Title: RHTO_03864 (Amidase family protein), Rhodotorula toruloides [M7WPS9]

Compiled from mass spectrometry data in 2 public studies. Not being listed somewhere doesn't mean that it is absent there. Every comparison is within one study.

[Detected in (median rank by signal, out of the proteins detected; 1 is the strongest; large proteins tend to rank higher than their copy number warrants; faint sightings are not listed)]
cultured cells: rank 900 of 2800 (1 study)

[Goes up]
120 h stationary phase vs 48 h exponential phase, in Rhodotorula toruloides cells grown on xylose in batch bioreactors: 2.5-fold (n=3)
168 h late stationary phase vs 48 h exponential phase, in Rhodotorula toruloides cells grown on xylose in batch bioreactors: 2.2-fold (n=3)